## paiB Protease synthase and sporulation protein PAI 2, Bacillus subtilis

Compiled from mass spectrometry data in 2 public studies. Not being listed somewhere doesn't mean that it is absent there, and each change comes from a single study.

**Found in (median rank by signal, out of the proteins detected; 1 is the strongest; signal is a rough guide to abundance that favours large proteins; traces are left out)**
- cultured cells: #1300 of 2200 (1 study)
- pellicle biofilm: #1700 of 2500 (1 study)

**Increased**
- pellicle biofilm of Bacillus subtilis NCIB 3610 | 32 h vs 8 h of biofilm growth | 2.8× (n=3)